== Rattus norvegicus Engase (mannosyl-glycoprotein endo-beta-N-acetylglucosaminidase) ==

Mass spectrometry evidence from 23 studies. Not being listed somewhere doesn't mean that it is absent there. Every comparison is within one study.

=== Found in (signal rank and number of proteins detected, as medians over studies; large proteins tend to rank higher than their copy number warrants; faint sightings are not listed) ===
  PC12 cells [#1300 of 3900 (1 study)]
  lung [#2300 of 7600 (2 studies, 1900 to 2700)]
  cultured neuronal cells [#2300 of 6300 (1 study)]
  skeletal muscle [#1800 of 3400 (1 study)]
  liver [#2000 of 4300 (4 studies, 1400 to 2900)]
  kidney [#2700 of 7300 (3 studies, 2700 to 4200)]
  neurointermediate lobe of pituitary [#3000 of 7400 (2 studies, 2400 to 3600)]
  testis [#2800 of 5600 (1 study)]
  spinal cord [#3000 of 6700 (2 studies, 1200 to 4900)]
  thymus [#2300 of 3800 (1 study)]
  trigeminal ganglion [#2800 of 4800 (1 study)]
  submandibular gland [#3000 of 4700 (1 study)]
  heart primordium [#3800 of 7200 (1 study)]
  NR8383 cells [#3500 of 6000 (1 study)]
  heart [#4000 of 6500 (2 studies, 3800 to 4200)]
  INS-1E cells [#5000 of 10000 (1 study)]
  primitive heart tube [#4300 of 7100 (1 study)]
  hippocampus [#4400 of 7300 (2 studies, 3900 to 4900)]
  glomerulus [#4200 of 6200 (1 study)]

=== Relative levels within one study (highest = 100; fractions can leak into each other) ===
  fractions of INS-1E cells: cytoplasm 100, whole 36, membranes 16, nucleus 11

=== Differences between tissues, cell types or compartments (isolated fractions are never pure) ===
  cytoplasm vs total lysate [Rattus norvegicus INS-1E cells]: 2.1-fold higher (n=3)
  membrane fraction vs total lysate [Rattus norvegicus INS-1E cells]: 2.6-fold lower (n=3)
  nucleus vs total lysate [Rattus norvegicus INS-1E cells]: 3.5-fold lower (n=3)
  leg muscle vs kidney [Rattus norvegicus]: 1.8-fold higher (n=4)